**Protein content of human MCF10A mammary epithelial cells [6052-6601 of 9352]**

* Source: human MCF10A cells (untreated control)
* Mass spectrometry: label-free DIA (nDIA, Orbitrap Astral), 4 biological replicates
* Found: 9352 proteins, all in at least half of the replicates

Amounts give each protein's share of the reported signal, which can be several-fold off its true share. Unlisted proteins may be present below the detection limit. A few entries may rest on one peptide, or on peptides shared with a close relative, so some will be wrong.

| Rank | Gene | Abundance (ppm) |
| --- | --- | --- |
| 6052 | SNIP1 | 9.2 |
| 6053 | CDH4 | 9.2 |
| 6054 | FNDC3B | 9.2 |
| 6055 | TBP | 9.2 |
| 6056 | MRS2 | 9.2 |
| 6057 | SLC35D1 | 9.2 |
| 6058 | SPG11 | 9.2 |
| 6059 | TGFB2 | 9.2 |
| 6060 | MTCL2 | 9.2 |
| 6061 | MGLL | 9.2 |
| 6062 | ESRRA | 9.2 |
| 6063 | STAT5B | 9.2 |
| 6064 | EPHB1 | 9.2 |
| 6065 | MTFMT | 9.2 |
| 6066 | SUMO3 | 9.2 |
| 6067 | ATP11A | 9.1 |
| 6068 | SYF2 | 9.1 |
| 6069 | HAUS8 | 9.1 |
| 6070 | DNAJB14 | 9.1 |
| 6071 | SLC15A4 | 9.1 |
| 6072 | KCTD9 | 9.1 |
| 6073 | SLF2 | 9.1 |
| 6074 | C19orf12 | 9.1 |
| 6075 | LGALS7 | 9.1 |
| 6076 | GMIP | 9.1 |
| 6077 | PPP1R12C | 9.1 |
| 6078 | PLSCR4 | 9.1 |
| 6079 | SULT1E1 | 9.1 |
| 6080 | GALNS | 9.1 |
| 6081 | ADGRG1 | 9.1 |
| 6082 | ISG20L2 | 9.1 |
| 6083 | PTTG1 | 9.1 |
| 6084 | ARK2N | 9.1 |
| 6085 | INO80C | 9.1 |
| 6086 | HIRA | 9.1 |
| 6087 | CHAF1A | 9.1 |
| 6088 | FKBP7 | 9.1 |
| 6089 | TRIM38 | 9.1 |
| 6090 | SIRPA | 9.1 |
| 6091 | BBS7 | 9.1 |
| 6092 | UGGT2 | 9.1 |
| 6093 | CIR1 | 9.1 |
| 6094 | CEP41 | 9 |
| 6095 | CDC42EP2 | 9 |
| 6096 | PTP4A1 | 9 |
| 6097 | HPS3 | 9 |
| 6098 | HOOK2 | 9 |
| 6099 | MCEE | 9 |
| 6100 | BTN2A1 | 9 |
| 6101 | TEX261 | 9 |
| 6102 | SELENOI | 9 |
| 6103 | CRYBG3 | 9 |
| 6104 | FAM76B | 9 |
| 6105 | PPP2CB | 9 |
| 6106 | CLCN5 | 9 |
| 6107 | PROC | 9 |
| 6108 | RFX5 | 9 |
| 6109 | POT1 | 9 |
| 6110 | EPHB2 | 9 |
| 6111 | ELF3 | 9 |
| 6112 | DDHD2 | 9 |
| 6113 | PRKCB | 9 |
| 6114 | SPAG5 | 9 |
| 6115 | E2F4 | 9 |
| 6116 | CYHR1 | 8.9 |
| 6117 | RAB24 | 8.9 |
| 6118 | LIG4 | 8.9 |
| 6119 | RELL1 | 8.9 |
| 6120 | BORCS6 | 8.9 |
| 6121 | ZCRB1 | 8.9 |
| 6122 | ZGPAT | 8.9 |
| 6123 | MANBAL | 8.9 |
| 6124 | PPCDC | 8.9 |
| 6125 | SHKBP1 | 8.9 |
| 6126 | TTF2 | 8.9 |
| 6127 | OASL | 8.9 |
| 6128 | ADGRG6 | 8.9 |
| 6129 | NAF1 | 8.9 |
| 6130 | TSC22D3 | 8.9 |
| 6131 | IGSF3 | 8.9 |
| 6132 | TXNDC15 | 8.9 |
| 6133 | C7orf25 | 8.9 |
| 6134 | ZWILCH | 8.9 |
| 6135 | GFOD2 | 8.9 |
| 6136 | FRK | 8.9 |
| 6137 | NSL1 | 8.9 |
| 6138 | HELZ2 | 8.9 |
| 6139 | TRMT61B | 8.8 |
| 6140 | SPPL2B | 8.8 |
| 6141 | INO80 | 8.8 |
| 6142 | NGEF | 8.8 |
| 6143 | KIF4A | 8.8 |
| 6144 | MALSU1 | 8.8 |
| 6145 | FADS1 | 8.8 |
| 6146 | SASH1 | 8.8 |
| 6147 | NRBF2 | 8.8 |
| 6148 | IKZF5 | 8.8 |
| 6149 | PDPK1 | 8.8 |
| 6150 | KDM1B | 8.8 |
| 6151 | POLE | 8.8 |
| 6152 | FNDC1 | 8.8 |
| 6153 | GNA12 | 8.8 |
| 6154 | GCAT | 8.8 |
| 6155 | MTMR9 | 8.8 |
| 6156 | EHMT2 | 8.8 |
| 6157 | CLYBL | 8.8 |
| 6158 | B4GALT3 | 8.8 |
| 6159 | SHFL | 8.8 |
| 6160 | CNNM3 | 8.8 |
| 6161 | MTX3 | 8.8 |
| 6162 | CAMLG | 8.8 |
| 6163 | LRRC28 | 8.8 |
| 6164 | ARHGEF28 | 8.7 |
| 6165 | MARF1 | 8.7 |
| 6166 | AHDC1 | 8.7 |
| 6167 | FAM89A | 8.7 |
| 6168 | STARD13 | 8.7 |
| 6169 | INTS15 | 8.7 |
| 6170 | CCDC186 | 8.7 |
| 6171 | TANGO6 | 8.7 |
| 6172 | ADNP2 | 8.7 |
| 6173 | KCTD3 | 8.7 |
| 6174 | CENPV | 8.7 |
| 6175 | PEDS1 | 8.7 |
| 6176 | L3MBTL2 | 8.7 |
| 6177 | AIG1 | 8.7 |
| 6178 | DYRK1A | 8.7 |
| 6179 | CYB5R4 | 8.7 |
| 6180 | SLC18B1 | 8.7 |
| 6181 | MLPH | 8.7 |
| 6182 | TNRC6B | 8.7 |
| 6183 | MCRIP1 | 8.7 |
| 6184 | TRIT1 | 8.7 |
| 6185 | PERP | 8.7 |
| 6186 | HAPLN3 | 8.7 |
| 6187 | ZNF385A | 8.7 |
| 6188 | YBEY | 8.7 |
| 6189 | CLN5 | 8.7 |
| 6190 | TTC5 | 8.7 |
| 6191 | CP | 8.7 |
| 6192 | BUB1B | 8.7 |
| 6193 | FAP | 8.7 |
| 6194 | SLC39A11 | 8.6 |
| 6195 | DSEL | 8.6 |
| 6196 | DCBLD2 | 8.6 |
| 6197 | C10orf67 | 8.6 |
| 6198 | NSMCE4A | 8.6 |
| 6199 | TBCK | 8.6 |
| 6200 | LIMS2 | 8.6 |
| 6201 | CD99L2 | 8.6 |
| 6202 | FAM110A | 8.6 |
| 6203 | GOLGA1 | 8.6 |
| 6204 | TMPPE | 8.6 |
| 6205 | TANC2 | 8.6 |
| 6206 | MAP7D3 | 8.6 |
| 6207 | ARL6 | 8.6 |
| 6208 | FRY | 8.6 |
| 6209 | NEU1 | 8.6 |
| 6210 | BBLN | 8.6 |
| 6211 | LHPP | 8.6 |
| 6212 | EPG5 | 8.6 |
| 6213 | SETD1A | 8.6 |
| 6214 | CUEDC2 | 8.6 |
| 6215 | ALKBH6 | 8.6 |
| 6216 | ECT2 | 8.6 |
| 6217 | SLC2A9 | 8.6 |
| 6218 | PIPSL | 8.5 |
| 6219 | PPP2R3A | 8.5 |
| 6220 | MTRR | 8.5 |
| 6221 | CLHC1 | 8.5 |
| 6222 | ERF | 8.5 |
| 6223 | GINS4 | 8.5 |
| 6224 | KSR1 | 8.5 |
| 6225 | COL16A1 | 8.5 |
| 6226 | SIKE1 | 8.5 |
| 6227 | FUT3 | 8.5 |
| 6228 | ZNF281 | 8.5 |
| 6229 | AIFM2 | 8.5 |
| 6230 | CALCOCO2 | 8.5 |
| 6231 | ACOT4 | 8.5 |
| 6232 | CARD18 | 8.5 |
| 6233 | NFKBIB | 8.5 |
| 6234 | SLBP | 8.5 |
| 6235 | EDRF1 | 8.5 |
| 6236 | USP16 | 8.5 |
| 6237 | FGFR1OP2 | 8.5 |
| 6238 | AOC3 | 8.5 |
| 6239 | MPP1 | 8.5 |
| 6240 | ABHD12B | 8.5 |
| 6241 | AKT3 | 8.5 |
| 6242 | DNAH5 | 8.5 |
| 6243 | DUSP11 | 8.4 |
| 6244 | BLTP3B | 8.4 |
| 6245 | CASC3 | 8.4 |
| 6246 | DAGLB | 8.4 |
| 6247 | PAK6 | 8.4 |
| 6248 | PUS7L | 8.4 |
| 6249 | TRMT10A | 8.4 |
| 6250 | PIBF1 | 8.4 |
| 6251 | TNIK | 8.4 |
| 6252 | RNASEH1 | 8.4 |
| 6253 | SIAE | 8.4 |
| 6254 | C2orf76 | 8.4 |
| 6255 | TCF12 | 8.4 |
| 6256 | AMMECR1 | 8.4 |
| 6257 | UBXN8 | 8.4 |
| 6258 | DGUOK | 8.4 |
| 6259 | PPDPF | 8.4 |
| 6260 | TRIM5 | 8.4 |
| 6261 | LRCH1 | 8.3 |
| 6262 | ARHGAP27 | 8.3 |
| 6263 | IRS2 | 8.3 |
| 6264 | PTAR1 | 8.3 |
| 6265 | CTDSP1 | 8.3 |
| 6266 | LIN9 | 8.3 |
| 6267 | TRPT1 | 8.3 |
| 6268 | MRPL42 | 8.3 |
| 6269 | MON1B | 8.3 |
| 6270 | R3HCC1 | 8.3 |
| 6271 | TLK2 | 8.3 |
| 6272 | NECTIN1 | 8.3 |
| 6273 | C19orf47 | 8.3 |
| 6274 | PLEKHF1 | 8.3 |
| 6275 | ZC3H8 | 8.3 |
| 6276 | CRB3 | 8.3 |
| 6277 | CNOT4 | 8.3 |
| 6278 | IGFBP7 | 8.2 |
| 6279 | IBTK | 8.2 |
| 6280 | PMS2P11 | 8.2 |
| 6281 | GAB1 | 8.2 |
| 6282 | COX19 | 8.2 |
| 6283 | EBAG9 | 8.2 |
| 6284 | IPO13 | 8.2 |
| 6285 | AOX1 | 8.2 |
| 6286 | NAAA | 8.2 |
| 6287 | CASP2 | 8.2 |
| 6288 | NISCH | 8.2 |
| 6289 | MGRN1 | 8.2 |
| 6290 | TUFT1 | 8.2 |
| 6291 | ALS2 | 8.2 |
| 6292 | RAB7B | 8.2 |
| 6293 | BIRC2 | 8.2 |
| 6294 | TRPM4 | 8.2 |
| 6295 | SMIM12 | 8.2 |
| 6296 | AKAP10 | 8.2 |
| 6297 | VHL | 8.2 |
| 6298 | KRT27 | 8.2 |
| 6299 | ADIPOQ | 8.2 |
| 6300 | TBC1D20 | 8.2 |
| 6301 | POLR2I | 8.2 |
| 6302 | NPRL3 | 8.2 |
| 6303 | MEST | 8.2 |
| 6304 | LPIN3 | 8.2 |
| 6305 | CARD16 | 8.2 |
| 6306 | AP1AR | 8.2 |
| 6307 | SNX30 | 8.1 |
| 6308 | ARID5B | 8.1 |
| 6309 | P3H4 | 8.1 |
| 6310 | RBM38 | 8.1 |
| 6311 | CABLES1 | 8.1 |
| 6312 | HMG20B | 8.1 |
| 6313 | SLC5A6 | 8.1 |
| 6314 | NBR1 | 8.1 |
| 6315 | CEP350 | 8.1 |
| 6316 | PTPRM | 8.1 |
| 6317 | PGAP4 | 8.1 |
| 6318 | UBR3 | 8.1 |
| 6319 | P3H3 | 8.1 |
| 6320 | CYP4F11 | 8.1 |
| 6321 | MARVELD2 | 8.1 |
| 6322 | UNC93B1 | 8.1 |
| 6323 | RSAD1 | 8.1 |
| 6324 | AGTPBP1 | 8 |
| 6325 | USP22 | 8 |
| 6326 | CASTOR1 | 8 |
| 6327 | DHRS13 | 8 |
| 6328 | VPS13B | 8 |
| 6329 | ICA1 | 8 |
| 6330 | SIPA1 | 8 |
| 6331 | ITFG1 | 8 |
| 6332 | TYSND1 | 8 |
| 6333 | TRIM46 | 8 |
| 6334 | RAPGEF1 | 8 |
| 6335 | GORASP1 | 8 |
| 6336 | SLC2A14 | 8 |
| 6337 | FAM32A | 8 |
| 6338 | FBXO21 | 8 |
| 6339 | SLC6A6 | 8 |
| 6340 | TENT4B | 8 |
| 6341 | NTHL1 | 8 |
| 6342 | BORCS7 | 8 |
| 6343 | PRDM15 | 8 |
| 6344 | RB1CC1 | 8 |
| 6345 | ST7L | 8 |
| 6346 | L3HYPDH | 8 |
| 6347 | MROH1 | 8 |
| 6348 | BLOC1S5 | 8 |
| 6349 | DHX32 | 8 |
| 6350 | PIP4P2 | 8 |
| 6351 | CLK4 | 7.9 |
| 6352 | EAPP | 7.9 |
| 6353 | BOLA3 | 7.9 |
| 6354 | RERE | 7.9 |
| 6355 | MAN1A2 | 7.9 |
| 6356 | MAZ | 7.9 |
| 6357 | ALG10 | 7.9 |
| 6358 | PPP1R3D | 7.9 |
| 6359 | TSPAN4 | 7.9 |
| 6360 | CFAP36 | 7.9 |
| 6361 | UPRT | 7.9 |
| 6362 | PLPP6 | 7.9 |
| 6363 | PFKFB1 | 7.9 |
| 6364 | STAT2 | 7.9 |
| 6365 | CEP192 | 7.9 |
| 6366 | ZFYVE26 | 7.9 |
| 6367 | DIPK2A | 7.9 |
| 6368 | WASF3 | 7.9 |
| 6369 | PHYKPL | 7.9 |
| 6370 | PRKAB2 | 7.9 |
| 6371 | KDM5A | 7.9 |
| 6372 | TMEM41B | 7.9 |
| 6373 | TBC1D8 | 7.9 |
| 6374 | CASKIN2 | 7.9 |
| 6375 | STEAP4 | 7.9 |
| 6376 | ATR | 7.8 |
| 6377 | SAMD4B | 7.8 |
| 6378 | CCDC88A | 7.8 |
| 6379 | ARHGAP10 | 7.8 |
| 6380 | ABCA12 | 7.8 |
| 6381 | YOD1 | 7.8 |
| 6382 | DENND4B | 7.8 |
| 6383 | MPLKIP | 7.8 |
| 6384 | ABHD13 | 7.8 |
| 6385 | PCTP | 7.8 |
| 6386 | TMEM132A | 7.8 |
| 6387 | CHAC2 | 7.8 |
| 6388 | CCDC85C | 7.8 |
| 6389 | RBM45 | 7.8 |
| 6390 | UGCG | 7.8 |
| 6391 | MAP3K2 | 7.8 |
| 6392 | FIG4 | 7.8 |
| 6393 | PTEN | 7.8 |
| 6394 | MED11 | 7.8 |
| 6395 | ARRB2 | 7.8 |
| 6396 | ATRN | 7.8 |
| 6397 | ALG12 | 7.8 |
| 6398 | SUFU | 7.8 |
| 6399 | CPQ | 7.8 |
| 6400 | SMIM11 | 7.7 |
| 6401 | NSUN6 | 7.7 |
| 6402 | NCAPG2 | 7.7 |
| 6403 | GPATCH11 | 7.7 |
| 6404 | TAF5 | 7.7 |
| 6405 | GPC3 | 7.7 |
| 6406 | STK17B | 7.7 |
| 6407 | CEP55 | 7.7 |
| 6408 | PLD1 | 7.7 |
| 6409 | RBFA | 7.7 |
| 6410 | PRR15 | 7.7 |
| 6411 | SETX | 7.7 |
| 6412 | ARID4B | 7.7 |
| 6413 | CCDC92 | 7.7 |
| 6414 | PLXNB1 | 7.7 |
| 6415 | GLIPR2 | 7.7 |
| 6416 | DMXL2 | 7.7 |
| 6417 | COPRS | 7.7 |
| 6418 | TYW1 | 7.7 |
| 6419 | PEAK1 | 7.7 |
| 6420 | LARP1B | 7.7 |
| 6421 | TDP2 | 7.7 |
| 6422 | FHIP1A | 7.7 |
| 6423 | PANK1 | 7.7 |
| 6424 | TMEM79 | 7.7 |
| 6425 | NKIRAS1 | 7.7 |
| 6426 | TMEM175 | 7.7 |
| 6427 | ATG13 | 7.7 |
| 6428 | CCNY | 7.7 |
| 6429 | POLR3K | 7.6 |
| 6430 | C1orf21 | 7.6 |
| 6431 | PHACTR2 | 7.6 |
| 6432 | SLIT2 | 7.6 |
| 6433 | MED29 | 7.6 |
| 6434 | ZNF143 | 7.6 |
| 6435 | IFNGR1 | 7.6 |
| 6436 | TRIM24 | 7.6 |
| 6437 | MED6 | 7.6 |
| 6438 | PHKG2 | 7.6 |
| 6439 | NR2F6 | 7.6 |
| 6440 | SACS | 7.6 |
| 6441 | NCAPD3 | 7.6 |
| 6442 | KMT2B | 7.6 |
| 6443 | TMEM51 | 7.6 |
| 6444 | JAK2 | 7.6 |
| 6445 | SRF | 7.6 |
| 6446 | ATG101 | 7.6 |
| 6447 | SLC25A18 | 7.6 |
| 6448 | ZNF830 | 7.6 |
| 6449 | DHX40 | 7.6 |
| 6450 | OFD1 | 7.6 |
| 6451 | MT-CO3 | 7.6 |
| 6452 | TREX1 | 7.5 |
| 6453 | COX18 | 7.5 |
| 6454 | PHF21A | 7.5 |
| 6455 | MAPKAP1 | 7.5 |
| 6456 | SGF29 | 7.5 |
| 6457 | BCAP29 | 7.5 |
| 6458 | R3HDM1 | 7.5 |
| 6459 | GABPB1 | 7.5 |
| 6460 | ANKRD13D | 7.5 |
| 6461 | GNB4 | 7.5 |
| 6462 | MBD4 | 7.5 |
| 6463 | YJU2 | 7.5 |
| 6464 | CCDC174 | 7.5 |
| 6465 | MOCS1 | 7.5 |
| 6466 | TNK1 | 7.5 |
| 6467 | ATAD2 | 7.5 |
| 6468 | SLC25A29 | 7.5 |
| 6469 | RC3H1 | 7.5 |
| 6470 | WWTR1 | 7.5 |
| 6471 | DTWD2 | 7.5 |
| 6472 | BTRC | 7.5 |
| 6473 | USPL1 | 7.5 |
| 6474 | EPHA1 | 7.5 |
| 6475 | BECN1 | 7.5 |
| 6476 | RASSF6 | 7.4 |
| 6477 | DOCK8 | 7.4 |
| 6478 | WEE1 | 7.4 |
| 6479 | CLMP | 7.4 |
| 6480 | JMJD4 | 7.4 |
| 6481 | GANC | 7.4 |
| 6482 | AP4S1 | 7.4 |
| 6483 | CASZ1 | 7.4 |
| 6484 | TRNAU1AP | 7.4 |
| 6485 | ADAP1 | 7.4 |
| 6486 | ADRB2 | 7.4 |
| 6487 | TRIM11 | 7.4 |
| 6488 | NEO1 | 7.4 |
| 6489 | HIVEP2 | 7.4 |
| 6490 | USP32 | 7.4 |
| 6491 | MED13 | 7.4 |
| 6492 | LIPE | 7.4 |
| 6493 | STS | 7.4 |
| 6494 | WDR35 | 7.4 |
| 6495 | KLHL11 | 7.4 |
| 6496 | SH3BGRL2 | 7.4 |
| 6497 | RPUSD3 | 7.4 |
| 6498 | ARVCF | 7.4 |
| 6499 | GRAMD1A | 7.4 |
| 6500 | IFIT3 | 7.4 |
| 6501 | YIPF1 | 7.4 |
| 6502 | IQGAP3 | 7.4 |
| 6503 | DHDDS | 7.4 |
| 6504 | FAM234A | 7.4 |
| 6505 | POMGNT1 | 7.4 |
| 6506 | ALKBH7 | 7.4 |
| 6507 | FAT3 | 7.4 |
| 6508 | MERTK | 7.4 |
| 6509 | SLC30A6 | 7.4 |
| 6510 | KLHL9 | 7.4 |
| 6511 | FHIP2B | 7.4 |
| 6512 | WDTC1 | 7.4 |
| 6513 | TMEM259 | 7.4 |
| 6514 | C3orf38 | 7.4 |
| 6515 | TBCEL | 7.4 |
| 6516 | DDX11 | 7.4 |
| 6517 | FASTKD3 | 7.3 |
| 6518 | KCTD15 | 7.3 |
| 6519 | AGAP1 | 7.3 |
| 6520 | PARP12 | 7.3 |
| 6521 | SZT2 | 7.3 |
| 6522 | TTC7A | 7.3 |
| 6523 | PANX1 | 7.3 |
| 6524 | DSCC1 | 7.3 |
| 6525 | GDPD3 | 7.3 |
| 6526 | MAP4K3 | 7.3 |
| 6527 | RHOF | 7.3 |
| 6528 | CAMK1D | 7.3 |
| 6529 | PADI1 | 7.3 |
| 6530 | ROR2 | 7.3 |
| 6531 | TTC21B | 7.3 |
| 6532 | RECQL4 | 7.3 |
| 6533 | ROBO1 | 7.3 |
| 6534 | RIN2 | 7.3 |
| 6535 | ANKRD39 | 7.3 |
| 6536 | FZD6 | 7.3 |
| 6537 | AURKB | 7.3 |
| 6538 | BACH1 | 7.3 |
| 6539 | RPS26P11 | 7.3 |
| 6540 | MAP3K3 | 7.3 |
| 6541 | FHL3 | 7.3 |
| 6542 | DVL3 | 7.3 |
| 6543 | ZNF384 | 7.3 |
| 6544 | ITGB2 | 7.3 |
| 6545 | SP110 | 7.3 |
| 6546 | ASB9 | 7.3 |
| 6547 | ULBP2 | 7.2 |
| 6548 | PBX2 | 7.2 |
| 6549 | NFIX | 7.2 |
| 6550 | POLD4 | 7.2 |
| 6551 | C1GALT1C1 | 7.2 |
| 6552 | NXT1 | 7.2 |
| 6553 | PINX1 | 7.2 |
| 6554 | FAM120C | 7.2 |
| 6555 | ASXL2 | 7.2 |
| 6556 | KCT2 | 7.2 |
| 6557 | C9orf72 | 7.2 |
| 6558 | TMEM102 | 7.2 |
| 6559 | STAG3 | 7.2 |
| 6560 | CFAP58 | 7.2 |
| 6561 | GLT8D1 | 7.2 |
| 6562 | WWP2 | 7.2 |
| 6563 | MKLN1 | 7.2 |
| 6564 | GPR39 | 7.2 |
| 6565 | ATG4A | 7.2 |
| 6566 | SREK1IP1 | 7.2 |
| 6567 | THTPA | 7.2 |
| 6568 | SECISBP2L | 7.2 |
| 6569 | KMT2D | 7.2 |
| 6570 | FBRSL1 | 7.2 |
| 6571 | CLOCK | 7.2 |
| 6572 | PSD4 | 7.2 |
| 6573 | TRPV4 | 7.2 |
| 6574 | AFAP1L2 | 7.2 |
| 6575 | B4GALT7 | 7.2 |
| 6576 | MXRA7 | 7.2 |
| 6577 | FDX2 | 7.2 |
| 6578 | WDR59 | 7.2 |
| 6579 | DCAF5 | 7.2 |
| 6580 | H3-3A | 7.2 |
| 6581 | PTCD2 | 7.2 |
| 6582 | UNC13D | 7.1 |
| 6583 | PAM | 7.1 |
| 6584 | MMADHC | 7.1 |
| 6585 | THAP11 | 7.1 |
| 6586 | PDSS1 | 7.1 |
| 6587 | DGKE | 7.1 |
| 6588 | PCIF1 | 7.1 |
| 6589 | VANGL2 | 7.1 |
| 6590 | TTC9 | 7.1 |
| 6591 | CFAP45 | 7.1 |
| 6592 | LRRC42 | 7.1 |
| 6593 | ACTR5 | 7.1 |
| 6594 | SNAP47 | 7.1 |
| 6595 | FUT8 | 7.1 |
| 6596 | MICALL2 | 7.1 |
| 6597 | SEMA3C | 7.1 |
| 6598 | GFOD1 | 7.1 |
| 6599 | ETFRF1 | 7.1 |
| 6600 | IP6K1 | 7.1 |
| 6601 | SLC41A3 | 7.1 |